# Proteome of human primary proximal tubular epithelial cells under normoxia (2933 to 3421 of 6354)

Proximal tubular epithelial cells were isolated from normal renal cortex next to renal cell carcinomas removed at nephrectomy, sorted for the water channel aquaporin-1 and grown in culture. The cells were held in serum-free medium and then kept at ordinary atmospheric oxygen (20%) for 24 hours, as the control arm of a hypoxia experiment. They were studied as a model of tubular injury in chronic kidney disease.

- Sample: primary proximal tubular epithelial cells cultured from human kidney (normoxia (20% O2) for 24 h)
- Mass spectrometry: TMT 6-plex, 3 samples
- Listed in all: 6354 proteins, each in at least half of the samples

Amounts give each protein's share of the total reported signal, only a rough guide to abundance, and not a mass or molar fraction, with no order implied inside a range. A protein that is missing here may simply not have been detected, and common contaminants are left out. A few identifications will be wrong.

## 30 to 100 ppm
symbol	name
ABAT	4-aminobutyrate aminotransferase, mitochondrial
ACAT2	Acetyl-CoA acetyltransferase, cytosolic
ADCY9	Adenylate cyclase type 9
ADNP	Activity-dependent neuroprotector homeobox protein
ADSL	Adenylosuccinate lyase
ADSS2	Adenylosuccinate synthetase isozyme 2
AFG1L	AFG1-like ATPase
AFG2B	ATPase family gene 2 protein homolog B
AGO2	Protein argonaute-2
AGPAT2	1-acyl-sn-glycerol-3-phosphate acyltransferase beta
AGTRAP	Type-1 angiotensin II receptor-associated protein
AHSA1	Activator of 90 kDa heat shock protein ATPase homolog 1
AIP	AH receptor-interacting protein
AK1	Adenylate kinase isoenzyme 1
ALDH3B1	Aldehyde dehydrogenase family 3 member B1
ANTXR2	Anthrax toxin receptor 2
ARFGAP3	ADP-ribosylation factor GTPase-activating protein 3
ARFRP1	ADP-ribosylation factor-related protein 1
ARHGAP10	Rho GTPase-activating protein 10
ARHGEF1	Rho guanine nucleotide exchange factor 1
ARID4A	AT-rich interactive domain-containing protein 4A
ASMTL	Probable bifunctional dTTP/UTP pyrophosphatase/methyltransferase protein
ATF2	Cyclic AMP-dependent transcription factor ATF-2
ATG9A	Autophagy-related protein 9A
ATP6V0A2	V-type proton ATPase 116 kDa subunit a 2
B3GALT6	Beta-1,3-galactosyltransferase 6
B4GALT7	Beta-1,4-galactosyltransferase 7
B4GAT1	Beta-1,4-glucuronyltransferase 1
BAG3	BAG family molecular chaperone regulator 3
BET1L	BET1-like protein
BHLHE40	Class E basic helix-loop-helix protein 40
BLMH	Bleomycin hydrolase
BNIP3L	BCL2/adenovirus E1B 19 kDa protein-interacting protein 3-like
BPTF	Nucleosome-remodeling factor subunit BPTF
BRD2	Bromodomain-containing protein 2
BRK1	Protein BRICK1
BUB3	Mitotic checkpoint protein BUB3
C12orf75	Overexpressed in colon carcinoma 1 protein
C2orf43	UPF0554 protein C2orf43
C5orf24	UPF0461 protein C5orf24
CA2	Carbonic anhydrase 2
CBS	Cystathionine beta-synthase
CC2D1B	Coiled-coil and C2 domain-containing protein 1B
CCDC134	Coiled-coil domain-containing protein 134
CCDC6	Coiled-coil domain-containing protein 6
CCDC93	Coiled-coil domain-containing protein 93
CCDC9B	Coiled-coil domain-containing protein 9B
CCNYL1	Cyclin-Y-like protein 1
CD2BP2	CD2 antigen cytoplasmic tail-binding protein 2
CD40	Tumor necrosis factor receptor superfamily member 5
CD99	CD99 antigen
CDC27	Cell division cycle protein 27 homolog
CDC73	Parafibromin
CDH16	Cadherin-16
CDV3	Protein CDV3 homolog
CEP128	Centrosomal protein of 128 kDa
CERS6	Ceramide synthase 6
CERT1	Ceramide transfer protein
CES2	Cocaine esterase
CFL2	Cofilin-2
CHCHD1	Small ribosomal subunit protein mS37
CHMP1B	Charged multivesicular body protein 1b
CIAPIN1	Anamorsin
CLGN	Calmegin
CLMP	CXADR-like membrane protein
CLUH	Clustered mitochondria protein homolog
CMTM3	CKLF-like MARVEL transmembrane domain-containing protein 3
CMTR1	Cap-specific mRNA (nucleoside-2'-O-)-methyltransferase 1
COA6	Cytochrome c oxidase assembly factor 6 homolog
COASY	Bifunctional coenzyme A synthase
COBLL1	Cordon-bleu protein-like 1
COL5A1	Collagen alpha-1(V) chain
COL8A1	Collagen alpha-1(VIII) chain
COPG2	Coatomer subunit gamma-2
COQ3	Ubiquinone biosynthesis O-methyltransferase, mitochondrial
COQ8A	Atypical kinase COQ8A, mitochondrial
COX17	Cytochrome c oxidase copper chaperone
COX19	Cytochrome c oxidase assembly protein COX19
COX20	Cytochrome c oxidase assembly protein COX20, mitochondrial
CPNE1	Copine-1
CPVL	Probable serine carboxypeptidase CPVL
CRIM1	Cysteine-rich motor neuron 1 protein
CRIP1	Cysteine-rich protein 1
CRIP2	Cysteine-rich protein 2
CRYBG1	Beta/gamma crystallin domain-containing protein 1
CSRP2	Cysteine and glycine-rich protein 2
CST3	Cystatin-C
CTBP2	C-terminal-binding protein 2
CTCF	Transcriptional repressor CTCF
CTDSPL2	CTD small phosphatase-like protein 2
CTPS1	CTP synthase 1
CTSL	Procathepsin L
CWC22	Pre-mRNA-splicing factor CWC22 homolog
DAAM1	Disheveled-associated activator of morphogenesis 1
DAK	Bifunctional ATP-dependent dihydroxyacetone kinase/FAD-AMP lyase (cyclizing)
DCTN4	Dynactin subunit 4
DDX39A	ATP-dependent RNA helicase DDX39A
DDX52	Probable ATP-dependent RNA helicase DDX52
DENND4C	DENN domain-containing protein 4C
DENR	Density-regulated protein
DHX16	Pre-mRNA-splicing factor ATP-dependent RNA helicase DHX16
DHX29	ATP-dependent RNA helicase DHX29
DIXDC1	Dixin
DMAC2	Distal membrane-arm assembly complex protein 2
DNAJB14	DnaJ homolog subfamily B member 14
DNAJB6	DnaJ homolog subfamily B member 6
DNAJC17	DnaJ homolog subfamily C member 17
DNPEP	Aspartyl aminopeptidase
DOCK1	Dedicator of cytokinesis protein 1
DPAGT1	UDP-N-acetylglucosamine--dolichyl-phosphate N-acetylglucosaminephosphotransferase
DPM3	Dolichol-phosphate mannosyltransferase subunit 3
DPY19L4	Probable C-mannosyltransferase DPY19L4
DRG1	Developmentally-regulated GTP-binding protein 1
DSE	Dermatan-sulfate epimerase
DTNA	Dystrobrevin alpha
DTX3L	E3 ubiquitin-protein ligase DTX3L
EHMT2	Histone-lysine N-methyltransferase EHMT2
EI24	Etoposide-induced protein 2.4 homolog
EIF2A	Eukaryotic translation initiation factor 2A
EIF2AK3	Eukaryotic translation initiation factor 2-alpha kinase 3
EIF2B1	Translation initiation factor eIF2B subunit alpha
EIF3M	Eukaryotic translation initiation factor 3 subunit M
EIF4E	Eukaryotic translation initiation factor 4E
ELMO2	Engulfment and cell motility protein 2
ELOA	Elongin-A
ELOC	Elongin-C
ENPP1	Ectonucleotide pyrophosphatase/phosphodiesterase family member 1
ENTPD4	Ectonucleoside triphosphate diphosphohydrolase 4
EPB41L5	Band 4.1-like protein 5
EPN2	Epsin-2
ERG28	Ergosterol biosynthetic protein 28 homolog
EXOSC2	Exosome complex component RRP4
EXOSC6	Exosome complex component MTR3
FAM210A	Protein FAM210A
FAM83H	Protein FAM83H
FARP2	FERM, ARHGEF and pleckstrin domain-containing protein 2
FASTKD1	FAST kinase domain-containing protein 1, mitochondrial
FBLIM1	Filamin-binding LIM protein 1
FBXL20	F-box/LRR-repeat protein 20
FBXO17	F-box only protein 17
FCF1	rRNA-processing protein FCF1 homolog
FDX1	Adrenodoxin, mitochondrial
FHOD1	FH1/FH2 domain-containing protein 1
FKBP1A	Peptidyl-prolyl cis-trans isomerase FKBP1A
FKRP	Ribitol 5-phosphate transferase FKRP
FLAD1	FAD synthase
FOSL2	Fos-related antigen 2
FRYL	Protein furry homolog-like
FXR2	RNA-binding protein FXR2
G3BP2	Ras GTPase-activating protein-binding protein 2
GALE	UDP-glucose 4-epimerase
GALNT6	Polypeptide N-acetylgalactosaminyltransferase 6
GAS6	Growth arrest-specific protein 6
GBP1	Guanylate-binding protein 1
GCC2	GRIP and coiled-coil domain-containing protein 2
GCNT1	Beta-1,3-galactosyl-O-glycosyl-glycoprotein beta-1,6-N-acetylglucosaminyltransferase
GCSH	Glycine cleavage system H protein, mitochondrial
GDAP2	Ganglioside-induced differentiation-associated protein 2
GFRA1	GDNF family receptor alpha-1
GGT7	Glutathione hydrolase 7
GLA	Alpha-galactosidase A
GLE1	mRNA export factor GLE1
GLYR1	Cytokine-like nuclear factor N-PAC
GMDS	GDP-mannose 4,6 dehydratase
GMPR2	GMP reductase
GNL1	Guanine nucleotide-binding protein-like 1
GNPDA1	Glucosamine-6-phosphate deaminase 1
GOLGA3	Golgin subfamily A member 3
GOLPH3L	Golgi phosphoprotein 3-like
GPD1L	Glycerol-3-phosphate dehydrogenase 1-like protein
GPRC5B	G-protein coupled receptor family C group 5 member B
GPRIN1	G protein-regulated inducer of neurite outgrowth 1
GPT2	Alanine aminotransferase 2
GPX7	Glutathione peroxidase 7
GRWD1	Glutamate-rich WD repeat-containing protein 1
GTF3C3	General transcription factor 3C polypeptide 3
HACD2	Very-long-chain (3R)-3-hydroxyacyl-CoA dehydratase 2
HAGH	Hydroxyacylglutathione hydrolase, mitochondrial
HDHD3	Haloacid dehalogenase-like hydrolase domain-containing protein 3
HLTF	Helicase-like transcription factor
HPRT1	Hypoxanthine-guanine phosphoribosyltransferase
HS2ST1	Heparan sulfate 2-O-sulfotransferase 1
HSPA13	Heat shock 70 kDa protein 13
IBA57	Iron-sulfur cluster assembly factor IBA57, mitochondrial
IL6ST	Interleukin-6 receptor subunit beta
IPO4	Importin-4
ISCA1	Iron-sulfur cluster assembly 1 homolog, mitochondrial
ISOC1	Isochorismatase domain-containing protein 1
ISOC2	Isochorismatase domain-containing protein 2
ITFG1	T-cell immunomodulatory protein
KCNJ16	Inward rectifier potassium channel 16
KDM1A	Lysine-specific histone demethylase 1A
KEAP1	Kelch-like ECH-associated protein 1
KIAA1033	WASH complex subunit 7
KIAA1217	Sickle tail protein homolog
KPNA1	Importin subunit alpha-5
KPNA2	Importin subunit alpha-1
LAMTOR5	Ragulator complex protein LAMTOR5
LPGAT1	Acyl-CoA:lysophosphatidylglycerol acyltransferase 1
LRP10	Low-density lipoprotein receptor-related protein 10
LRRC8C	Volume-regulated anion channel subunit LRRC8C
LRRFIP2	Leucine-rich repeat flightless-interacting protein 2
LSM4	U6 snRNA-associated Sm-like protein LSm4
LSM6	U6 snRNA-associated Sm-like protein LSm6
LYPLAL1	Lysophospholipase-like protein 1
MACROD1	ADP-ribose glycohydrolase MACROD1
MAK16	Protein MAK16 homolog
MAN2A2	Alpha-mannosidase 2x
MAN2B2	Epididymis-specific alpha-mannosidase
MAP1S	Microtubule-associated protein 1S
MARCHF5	E3 ubiquitin-protein ligase MARCHF5
MARS2	Methionine--tRNA ligase, mitochondrial
MBD2	Methyl-CpG-binding domain protein 2
MBNL1	Muscleblind-like protein 1
MCEE	Methylmalonyl-CoA epimerase, mitochondrial
MCM7	DNA replication licensing factor MCM7
MCTS1	Malignant T-cell-amplified sequence 1
ME3	NADP-dependent malic enzyme, mitochondrial
MEAF6	Chromatin modification-related protein MEAF6
METAP2	Methionine aminopeptidase 2
MGAT2	Alpha-1,6-mannosyl-glycoprotein 2-beta-N-acetylglucosaminyltransferase
MGRN1	E3 ubiquitin-protein ligase MGRN1
MICAL2	[F-actin]-monooxygenase MICAL2
MLF2	Myeloid leukemia factor 2
MMS19	MMS19 nucleotide excision repair protein homolog
MOCS1	Molybdenum cofactor biosynthesis protein 1
MRE11	Double-strand break repair protein MRE11
MRM1	rRNA methyltransferase 1, mitochondrial
MRPL23	Large ribosomal subunit protein uL23m
MRPL27	Large ribosomal subunit protein bL27m
MRPL35	Large ribosomal subunit protein bL35m
MRPL42	39S ribosomal protein L42, mitochondrial
MRPL54	Large ribosomal subunit protein mL54
MRPS18C	Small ribosomal subunit protein bS18m
MT-ND5	NADH-ubiquinone oxidoreductase chain 5
MTA3	Metastasis-associated protein MTA3
MTARC1	Mitochondrial amidoxime-reducing component 1
MTERF4	Transcription termination factor 4, mitochondrial
MTFP1	Mitochondrial fission process protein 1
MTHFD2	Bifunctional methylenetetrahydrofolate dehydrogenase/cyclohydrolase, mitochondrial
MXRA5	Matrix-remodeling-associated protein 5
NAGPA	N-acetylglucosamine-1-phosphodiester alpha-N-acetylglucosaminidase
NDST1	Bifunctional heparan sulfate N-deacetylase/N-sulfotransferase 1
NDUFAF6	NADH dehydrogenase (ubiquinone) complex I, assembly factor 6
NDUFB4	NADH dehydrogenase [ubiquinone] 1 beta subcomplex subunit 4
NDUFC1	NADH dehydrogenase [ubiquinone] 1 subunit C1, mitochondrial
NDUFS5	NADH dehydrogenase [ubiquinone] iron-sulfur protein 5
NECAP2	Adaptin ear-binding coat-associated protein 2
NEDD8-MDP1	Protein NEDD8-MDP1
NEMF	Ribosome quality control complex subunit NEMF
NFKB2	Nuclear factor NF-kappa-B p100 subunit
NFYC	Nuclear transcription factor Y subunit gamma
NGDN	Neuroguidin
NHERF2	Na(+)/H(+) exchange regulatory cofactor NHE-RF2
NHP2	H/ACA ribonucleoprotein complex subunit 2
NID2	Nidogen-2
NIF3L1	NIF3-like protein 1
NKRF	NF-kappa-B-repressing factor
NKTR	NK-tumor recognition protein
NOA1	Nitric oxide-associated protein 1
NOM1	Nucleolar MIF4G domain-containing protein 1
NPLOC4	Nuclear protein localization protein 4 homolog
NSFL1C	NSFL1 cofactor p47
NSMCE3	Non-structural maintenance of chromosomes element 3 homolog
NTPCR	Cancer-related nucleoside-triphosphatase
NUDCD1	NudC domain-containing protein 1
NUDT16L1	Tudor-interacting repair regulator protein
NUDT5	ADP-sugar pyrophosphatase
NUP43	Nucleoporin Nup43
NUTF2	Nuclear transport factor 2
OGA	Protein O-GlcNAcase
OGFOD3	2-oxoglutarate and iron-dependent oxygenase domain-containing protein 3
OPA3	Optic atrophy 3 protein
OPTN	Optineurin
OSBPL10	Oxysterol-binding protein-related protein 10
OSBPL1A	Oxysterol-binding protein-related protein 1
OSTM1	Osteopetrosis-associated transmembrane protein 1
PAFAH2	Platelet-activating factor acetylhydrolase 2, cytoplasmic
PALLD	Palladin
PARD6B	Partitioning defective 6 homolog beta
PARL	Presenilin-associated rhomboid-like protein, mitochondrial
PATJ	InaD-like protein
PAXBP1	PAX3- and PAX7-binding protein 1
PDCD10	Programmed cell death protein 10
PDK2	[Pyruvate dehydrogenase (acetyl-transferring)] kinase isozyme 2, mitochondrial
PDSS2	All trans-polyprenyl-diphosphate synthase PDSS2
PDXK	Pyridoxal kinase
PEA15	Astrocytic phosphoprotein PEA-15
PEF1	Peflin
PEX6	Peroxisomal ATPase PEX6
PFDN2	Prefoldin subunit 2
PGM2	Phosphopentomutase
PHF6	PHD finger protein 6
PHPT1	14 kDa phosphohistidine phosphatase
PI4K2B	Phosphatidylinositol 4-kinase type 2-beta
PIGO	GPI ethanolamine phosphate transferase 3, catalytic subunit
PIP4P1	Type 1 phosphatidylinositol 4,5-bisphosphate 4-phosphatase
PITPNB	Phosphatidylinositol transfer protein beta isoform
PKN1	Serine/threonine-protein kinase N1
PKN2	Serine/threonine-protein kinase N2
PLCD1	1-phosphatidylinositol 4,5-bisphosphate phosphodiesterase delta-1
PLEKHA7	Pleckstrin homology domain-containing family A member 7
PLIN2	Perilipin-2
PLSCR1	Phospholipid scramblase 1
PMM2	Phosphomannomutase 2
PNISR	Arginine/serine-rich protein PNISR
PNKD	Probable thioesterase PNKD
POGLUT3	Protein O-glucosyltransferase 3
PPIC	Peptidyl-prolyl cis-trans isomerase C
PPID	Peptidyl-prolyl cis-trans isomerase D
PPP1CB	Serine/threonine-protein phosphatase PP1-beta catalytic subunit
PPP1R13L	RelA-associated inhibitor
PPP1R18	Phostensin
PPP1R21	Protein phosphatase 1 regulatory subunit 21
PPP2R2A	Serine/threonine-protein phosphatase 2A 55 kDa regulatory subunit B alpha isoform
PPP2R5E	Serine/threonine-protein phosphatase 2A 56 kDa regulatory subunit epsilon isoform
PQBP1	Polyglutamine-binding protein 1
PRKCI	Protein kinase C iota type
PRKD2	Serine/threonine-protein kinase D2
PRNP	Major prion protein
PROM1	Prominin-1
PRPF38B	Pre-mRNA-splicing factor 38B
PRRC2A	Protein PRRC2A
PSD3	PH and SEC7 domain-containing protein 3
PSMB4	Proteasome subunit beta type-4
PSMB8	Proteasome subunit beta type-8
PSMD4	26S proteasome non-ATPase regulatory subunit 4
PSMD5	26S proteasome non-ATPase regulatory subunit 5
PTDSS1	Phosphatidylserine synthase 1
PTK2	Focal adhesion kinase 1
PTMS	Parathymosin
PTPRG	Receptor-type tyrosine-protein phosphatase gamma
PXN	Paxillin
PYM1	Partner of Y14 and mago
QNG1	Queuosine 5'-phosphate N-glycosylase/hydrolase
QSOX1	Sulfhydryl oxidase 1
RAB11FIP1	Rab11 family-interacting protein 1
RAB23	Ras-related protein Rab-23
RAB33B	Ras-related protein Rab-33B
RAB6B	Ras-related protein Rab-6B
RABAC1	Prenylated Rab acceptor protein 1
RABL3	Rab-like protein 3
RAE1	mRNA export factor RAE1
RALBP1	RalA-binding protein 1
RANGAP1	Ran GTPase-activating protein 1
RASA1	Ras GTPase-activating protein 1
RBM34	RNA-binding protein 34
RBM42	RNA-binding protein 42
RBM7	RNA binding motif protein 7, isoform CRA_c
RBPJ	Recombining binding protein suppressor of hairless
RFX1	MHC class II regulatory factor RFX1
RHBDF1	Inactive rhomboid protein 1
RHOT1	Mitochondrial Rho GTPase 1
RIC8A	Chaperone Ric-8A
RIDA	2-iminobutanoate/2-iminopropanoate deaminase
RNF149	E3 ubiquitin-protein ligase RNF149
RPS27	Small ribosomal subunit protein eS27
RPS6KA3	Ribosomal protein S6 kinase alpha-3
RPUSD3	Mitochondrial mRNA pseudouridine synthase RPUSD3
RRAGB	Ras-related GTP-binding protein B
RTN2	Reticulon-2
SAE1	SUMO-activating enzyme subunit 1
SCAF11	Protein SCAF11
SCAF4	SR-related and CTD-associated factor 4
SCARB1	Scavenger receptor class B member 1
SDAD1	Protein SDA1 homolog
SEC13	Protein SEC13 homolog
SEL1L3	Protein sel-1 homolog 3
SELENOS	Selenoprotein S
SERINC1	Serine incorporator 1
SERPINE1	Plasminogen activator inhibitor 1
SERPING1	Plasma protease C1 inhibitor
SFN	14-3-3 protein sigma
SFXN2	Sideroflexin-2
SFXN5	Sideroflexin-5
SGPP1	Sphingosine-1-phosphate phosphatase 1
SGSH	N-sulphoglucosamine sulphohydrolase
SH3BGRL3	SH3 domain-binding glutamic acid-rich-like protein 3
SH3GLB1	Endophilin-B1
SIL1	Nucleotide exchange factor SIL1
SIRT3	NAD-dependent protein deacetylase sirtuin-3, mitochondrial
SLC16A7	Monocarboxylate transporter 2
SLC1A4	Neutral amino acid transporter A
SLC20A2	Sodium-dependent phosphate transporter 2
SLC25A16	Solute carrier family 25 member 16
SLC25A30	Kidney mitochondrial carrier protein 1
SLC25A51	Mitochondrial nicotinamide adenine dinucleotide transporter SLC25A51
SLC26A2	Sulfate transporter
SLC2A13	Proton myo-inositol cotransporter
SLC34A2	Sodium-dependent phosphate transport protein 2B
SLC38A1	Sodium-coupled neutral amino acid transporter 1
SLC38A2	Sodium-coupled neutral amino acid symporter 2
SLC38A7	Sodium-coupled neutral amino acid transporter 7
SLC39A14	Metal cation symporter ZIP14
SLC39A6	Zinc transporter ZIP6
SLC4A2	Anion exchange protein 2
SLC4A4	Electrogenic sodium bicarbonate cotransporter 1
SLC67A1	Solute carrier family 67 member A1
SLC9A1	Sodium/hydrogen exchanger 1
SMARCB1	SWI/SNF-related matrix-associated actin-dependent regulator of chromatin subfamily B member 1
SMC6	Structural maintenance of chromosomes protein 6
SMPDL3A	Cyclic GMP-AMP phosphodiesterase SMPDL3A
SNAP29	Synaptosomal-associated protein 29
SNX14	Sorting nexin-14
SNX17	Sorting nexin-17
SNX25	Sorting nexin-25
SNX33	Sorting nexin-33
SNX5	Sorting nexin-5
SORT1	Sortilin
SP140L	Nuclear body protein SP140-like protein
SPRYD7	SPRY domain-containing protein 7
SPTLC3	Serine palmitoyltransferase 3
SRC	Proto-oncogene tyrosine-protein kinase Src
SRM	Spermidine synthase
SST	Somatostatin
STAM2	Signal transducing adapter molecule 2
STARD3NL	STARD3 N-terminal-like protein
STX2	Syntaxin-2
SUMF2	Sulfatase-modifying factor 2
SYNGR2	Synaptogyrin-2
SYNJ2BP-COX16	Protein SYNJ2BP-COX16
TAPBPL	Tapasin-related protein
TBC1D10A	TBC1 domain family member 10A
TBCB	Tubulin-folding cofactor B
TCAF2	TRPM8 channel-associated factor 2
TDRKH	Tudor and KH domain-containing protein
TFB1M	Dimethyladenosine transferase 1, mitochondrial
THG1L	Probable tRNA(His) guanylyltransferase
THOC7	THO complex subunit 7
TIMM29	Mitochondrial import inner membrane translocase subunit Tim29
TIMM8A	Mitochondrial import inner membrane translocase subunit Tim8 A
TMA7	Translation machinery-associated protein 7
TMED3	Transmembrane emp24 domain-containing protein 3
TMEM131	Transmembrane protein 131
TMEM185B	Transmembrane protein 185B
TMEM230	Transmembrane protein 230
TMEM67	Meckelin
TMUB1	Transmembrane and ubiquitin-like domain-containing protein 1
TNPO3	Uncharacterized protein
TOLLIP	Toll-interacting protein
TOMM34	Mitochondrial import receptor subunit TOM34
TP53I3	Quinone oxidoreductase PIG3
TPCN1	Two pore channel protein 1
TRABD	TraB domain-containing protein
TRIAP1	TP53-regulated inhibitor of apoptosis 1
TRIP6	Thyroid receptor-interacting protein 6
TRPM7	Transient receptor potential cation channel subfamily M member 7
TSNAX	Translin-associated protein X
TSR1	Pre-rRNA-processing protein TSR1 homolog
TTF1	Transcription termination factor 1
TTN	Titin
TUBGCP2	Gamma-tubulin complex component 2
TUSC3	Dolichyl-diphosphooligosaccharide--protein glycosyltransferase subunit TUSC3
TXN2	Thioredoxin, mitochondrial
UBE2M	NEDD8-conjugating enzyme Ubc12
UCHL5	Ubiquitin carboxyl-terminal hydrolase
UFC1	Ubiquitin-fold modifier-conjugating enzyme 1
UGT8	2-hydroxyacylsphingosine 1-beta-galactosyltransferase
USP10	Ubiquitin carboxyl-terminal hydrolase 10
USP15	Ubiquitin carboxyl-terminal hydrolase 15
USP20	Ubiquitin carboxyl-terminal hydrolase 20
USP47	Ubiquitin carboxyl-terminal hydrolase 47
UXS1	UDP-glucuronic acid decarboxylase 1
VAC14	Protein VAC14 homolog
VAMP3	Vesicle-associated membrane protein 3
VPS11	Vacuolar protein sorting 11 (Yeast), isoform CRA_a
VPS18	Vacuolar protein sorting-associated protein 18 homolog
VPS28	Vacuolar protein sorting-associated protein 28 homolog
VWA1	von Willebrand factor A domain-containing protein 1
WARS2	Tryptophan--tRNA ligase, mitochondrial
WASHC2A	WASH complex subunit 2A
WBP11	WW domain-binding protein 11
WDR44	WD repeat-containing protein 44
WDR48	WD repeat-containing protein 48
WDR55	WD repeat-containing protein 55
WDR91	WD repeat-containing protein 91
WWP2	NEDD4-like E3 ubiquitin-protein ligase WWP2
XRCC1	DNA repair protein XRCC1
YIPF3	Protein YIPF3
YTHDF3	YTH domain-containing family protein 3
YY1	Transcriptional repressor protein YY1
ZDHHC13	Palmitoyltransferase ZDHHC13
ZDHHC17	Palmitoyltransferase ZDHHC17
ZFP36L1	mRNA decay activator protein ZFP36L1
ZFYVE1	Zinc finger FYVE domain-containing protein 1
ZNF185	Zinc finger protein 185
ZNF622	Cytoplasmic 60S subunit biogenesis factor ZNF622
ZNF800	Zinc finger protein 800
ZRANB2	Zinc finger Ran-binding domain-containing protein 2